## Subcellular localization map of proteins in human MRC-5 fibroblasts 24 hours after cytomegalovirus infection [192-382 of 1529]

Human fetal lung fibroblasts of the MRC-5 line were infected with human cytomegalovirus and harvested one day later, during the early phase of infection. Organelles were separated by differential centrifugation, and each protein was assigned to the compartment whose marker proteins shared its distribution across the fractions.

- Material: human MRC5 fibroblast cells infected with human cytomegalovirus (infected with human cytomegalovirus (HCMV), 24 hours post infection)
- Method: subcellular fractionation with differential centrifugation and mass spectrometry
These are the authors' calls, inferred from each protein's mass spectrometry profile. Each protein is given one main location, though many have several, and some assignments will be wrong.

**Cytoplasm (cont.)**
Gene,Protein name,Note
RAB18,Ras-related protein Rab-18,annotated in UniProt as endoplasmic reticulum and Golgi
RAB1A,Ras-related protein Rab-1A,
RAB1B,Ras-related protein Rab-1B,
RAB22A,Ras-related protein Rab-22A,
RAB34,Ras-related protein Rab-34,
RAB8A,Ras-related protein Rab-8A,
RAD23B,UV excision repair protein RAD23 homolog B,
RAN,GTP-binding nuclear protein Ran,
RANBP1,Ran-specific GTPase-activating protein,
RANGAP1,Ran GTPase-activating protein 1,
RDX,Radixin,
REEP5,Receptor expression-enhancing protein 5,annotated in UniProt as endoplasmic reticulum and sarcoplasmic reticulum membrane
RHOA,Transforming protein RhoA,
RHOC,Rho-related GTP-binding protein RhoC,annotated in UniProt as cell membrane and cleavage furrow
RPGRIP1,X-linked retinitis pigmentosa GTPase regulator-interacting protein 1,annotated in UniProt as cell projection and cilium
RPL19,Large ribosomal subunit protein eL19,
RPL23A,Large ribosomal subunit protein uL23,
RPS19,Small ribosomal subunit protein eS19,
RPS21,Small ribosomal subunit protein eS21,
RPS28,Small ribosomal subunit protein eS28,
RRAGC,Ras-related GTP-binding protein C,
S100A11,Protein S100-A11,
S100A13,Protein S100-A13,
S100A6,Protein S100-A6,
SARS1,"Serine--tRNA ligase, cytoplasmic",
SCAMP3,Secretory carrier-associated membrane protein 3,annotated in UniProt as membrane
SCFD1,Sec1 family domain-containing protein 1,
SEC22B,Vesicle-trafficking protein SEC22b,annotated in UniProt as endoplasmic reticulum and Golgi
SEC23A,Protein transport protein Sec23A,
SFN,14-3-3 protein sigma,
SFT2D2,Vesicle transport protein SFT2B,annotated in UniProt as membrane
SH3BGRL3,SH3 domain-binding glutamic acid-rich-like protein 3,
SLC12A4,Solute carrier family 12 member 4,annotated in UniProt as cell membrane
SLC38A2,Sodium-coupled neutral amino acid symporter 2,annotated in UniProt as cell membrane
SLC39A14,Metal cation symporter ZIP14,annotated in UniProt as cell membrane and apical cell membrane
SLC9A6,Sodium/hydrogen exchanger 6,annotated in UniProt as endosome membrane and recycling endosome membrane
SMS,Spermine synthase,
SNAP29,Synaptosomal-associated protein 29,
SNX18,Sorting nexin-18,
SRI,Sorcin,
STAM2,Signal transducing adapter molecule 2,
STIP1,Stress-induced-phosphoprotein 1,
STK10,Serine/threonine-protein kinase 10,annotated in UniProt as cell membrane
STMN1,Stathmin,
STRAP,Serine-threonine kinase receptor-associated protein,
STX12,Syntaxin-12,annotated in UniProt as endosome membrane and Golgi
STX7,Syntaxin-7,annotated in UniProt as early endosome membrane
SV2A,Synaptic vesicle glycoprotein 2A,
SYNGR2,Synaptogyrin-2,
TAGLN,Transgelin,
TAGLN2,Transgelin-2,
TALDO1,Transaldolase,
TARS1,"Threonine--tRNA ligase 1, cytoplasmic",
TBCB,Tubulin-folding cofactor B,
TCP1,T-complex protein 1 subunit alpha,
TFRC,Transferrin receptor protein 1,annotated in UniProt as cell membrane and melanosome
TKT,Transketolase,
TMEM176B,Transmembrane protein 176B,annotated in UniProt as nucleus
TMEM63B,Mechanosensitive cation channel TMEM63B,annotated in UniProt as cell membrane and endoplasmic reticulum
TMSB10,Thymosin beta-10,
TP53I11,Tumor protein p53-inducible protein 11,annotated in UniProt as membrane
TPD52L2,Tumor protein D54,
TPI1,Triosephosphate isomerase,
TPM3,Tropomyosin alpha-3 chain,
TPM4,Tropomyosin alpha-4 chain,
TPT1,Translationally-controlled tumor protein,
TWF1,Twinfilin-1,
TWF2,Twinfilin-2,
TXN,Thioredoxin,
TXNL1,Thioredoxin-like protein 1,
TXNRD1,"Thioredoxin reductase 1, cytoplasmic",
UBA1,Ubiquitin-like modifier-activating enzyme 1,
UBE2L3,Ubiquitin-conjugating enzyme E2 L3,
UBE2M,NEDD8-conjugating enzyme Ubc12,
UBE2N,Ubiquitin-conjugating enzyme E2 N,
UBTD1,Ubiquitin domain-containing protein 1,
UCHL1,Ubiquitin carboxyl-terminal hydrolase isozyme L1,
USP14,Ubiquitin carboxyl-terminal hydrolase 14,
VAPA,Vesicle-associated membrane protein-associated protein A,annotated in UniProt as endoplasmic reticulum and cell membrane
VAPB,Vesicle-associated membrane protein-associated protein B/C,annotated in UniProt as endoplasmic reticulum
VAT1,Synaptic vesicle membrane protein VAT-1 homolog,
VCL,Vinculin,
VCP,Transitional endoplasmic reticulum ATPase,
VPS13C,Intermembrane lipid transfer protein VPS13C,annotated in UniProt as mitochondrion and lipid droplet
VPS35,Vacuolar protein sorting-associated protein 35,
WARS1,"Tryptophan--tRNA ligase, cytoplasmic",
WDFY1,WD repeat and FYVE domain-containing protein 1,annotated in UniProt as early endosome
WDR1,WD repeat-containing protein 1,
WDR11,WD repeat-containing protein 11,
YKT6,Synaptobrevin homolog YKT6,
YWHAB,14-3-3 protein beta/alpha,
YWHAE,14-3-3 protein epsilon,
YWHAG,14-3-3 protein gamma,
YWHAH,14-3-3 protein eta,
YWHAQ,14-3-3 protein theta,
YWHAZ,14-3-3 protein zeta/delta,
ZYX,Zyxin,

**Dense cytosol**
Gene,Name,Note
AARS1,"Alanine--tRNA ligase, cytoplasmic",
ABCF1,ATP-binding cassette sub-family F member 1,
ACLY,ATP-citrate synthase,
ACO1,Cytoplasmic aconitate hydratase,
ACOT7,Cytosolic acyl coenzyme A thioester hydrolase,
AIMP1,Aminoacyl tRNA synthase complex-interacting multifunctional protein 1,
AIMP2,Aminoacyl tRNA synthase complex-interacting multifunctional protein 2,
AK1,Adenylate kinase isoenzyme 1,
AKR1C2,Aldo-keto reductase family 1 member C2,
AKT1,RAC-alpha serine/threonine-protein kinase,
ANXA11,Annexin A11,
AP3B1,AP-3 complex subunit beta-1,
APOL2,Apolipoprotein L2,
APRT,Adenine phosphoribosyltransferase,
ARF4,ADP-ribosylation factor 4,annotated in UniProt as Golgi and membrane
ARHGEF1,Rho guanine nucleotide exchange factor 1,
ARHGEF2,Rho guanine nucleotide exchange factor 2,
ARL1,ADP-ribosylation factor-like protein 1,annotated in UniProt as Golgi and membrane
ARMC9,LisH domain-containing protein ARMC9,
ASMTL,Probable bifunctional dTTP/UTP pyrophosphatase/methyltransferase protein,
ASNS,Asparagine synthetase [glutamine-hydrolyzing],
ATIC,Bifunctional purine biosynthesis protein ATIC,
BAG3,BAG family molecular chaperone regulator 3,
BLVRA,Biliverdin reductase A,
BZW1,eIF5-mimic protein 2,
CAMK2D,Calcium/calmodulin-dependent protein kinase type II subunit delta,annotated in UniProt as cell membrane and sarcolemma
CAPN1,Calpain-1 catalytic subunit,
CAPN2,Calpain-2 catalytic subunit,
CARHSP1,Calcium-regulated heat-stable protein 1,
CFAP36,Cilia- and flagella-associated protein 36,
CMPK1,UMP-CMP kinase,
COPA,Coatomer subunit alpha,
COPB1,Coatomer subunit beta,
COPG1,Coatomer subunit gamma-1,
CSNK2B,Casein kinase II subunit beta,annotated in UniProt as nucleus
CTPS1,CTP synthase 1,
DARS1,"Aspartate--tRNA ligase, cytoplasmic",
DDX1,ATP-dependent RNA helicase DDX1,
DNAJB2,DnaJ homolog subfamily B member 2,
DNAJC7,DnaJ homolog subfamily C member 7,
DNM2,Dynamin-2,
DYNC1H1,Cytoplasmic dynein 1 heavy chain 1,
EEF1A1,Elongation factor 1-alpha 1,
EEF1E1,Eukaryotic translation elongation factor 1 epsilon-1,
EIF2S1,Eukaryotic translation initiation factor 2 subunit 1,
EIF3D,Eukaryotic translation initiation factor 3 subunit D,
EIF3E,Eukaryotic translation initiation factor 3 subunit E,
EIF3I,Eukaryotic translation initiation factor 3 subunit I,
EIF3K,Eukaryotic translation initiation factor 3 subunit K,
EIF5A,Eukaryotic translation initiation factor 5A-1,
EIF5B,Eukaryotic translation initiation factor 5B,
EPRS1,Bifunctional glutamate/proline--tRNA ligase,
FAM120A,Constitutive coactivator of PPAR-gamma-like protein 1,
FASN,Fatty acid synthase,
FHL2,Four and a half LIM domains protein 2,
FLII,Protein flightless-1 homolog,
GALK1,Galactokinase,
GART,Trifunctional purine biosynthetic protein adenosine-3,
GET3,ATPase GET3,
GFPT1,Glutamine--fructose-6-phosphate aminotransferase [isomerizing] 1,
GSPT1,Eukaryotic peptide chain release factor GTP-binding subunit ERF3A,
GSTM2,Glutathione S-transferase Mu 2,
GSTM3,Glutathione S-transferase Mu 3,
HERC4,Probable E3 ubiquitin-protein ligase HERC4,
HNRNPK,Heterogeneous nuclear ribonucleoprotein K,
HSPB1,Heat shock protein beta-1,
HSPB6,Heat shock protein beta-6,
HSPH1,Heat shock protein 105 kDa,
IARS1,"Isoleucine--tRNA ligase, cytoplasmic",
IFIH1,Interferon-induced helicase C domain-containing protein 1,
IFIT1,Antiviral innate immune response effector IFIT1,
IFIT2,Interferon-induced protein with tetratricopeptide repeats 2,
IFIT3,Interferon-induced protein with tetratricopeptide repeats 3,
IGFBP5,Insulin-like growth factor-binding protein 5,
IMPDH2,Inosine-5'-monophosphate dehydrogenase 2,
LARS1,"Leucine--tRNA ligase, cytoplasmic",
MAGED2,Melanoma-associated antigen D2,
MAP2K2,Dual specificity mitogen-activated protein kinase kinase 2,
MARS1,"Methionine--tRNA ligase, cytoplasmic",
MAT2A,S-adenosylmethionine synthase isoform type-2,
MYLK,"Myosin light chain kinase, smooth muscle",
MYO9B,Unconventional myosin-IXb,
NAA15,"N-alpha-acetyltransferase 15, NatA auxiliary subunit",
OLA1,Obg-like ATPase 1,
PALLD,Palladin,
PAPSS2,Bifunctional 3'-phosphoadenosine 5'-phosphosulfate synthase 2,
PARP4,Protein mono-ADP-ribosyltransferase PARP4,
PCBP1,Poly(rC)-binding protein 1,
PDLIM5,PDZ and LIM domain protein 5,
PDLIM7,PDZ and LIM domain protein 7,
PEA15,Astrocytic phosphoprotein PEA-15,
PFKL,"ATP-dependent 6-phosphofructokinase, liver type",
PFKP,"ATP-dependent 6-phosphofructokinase, platelet type",
PFN2,Profilin-2,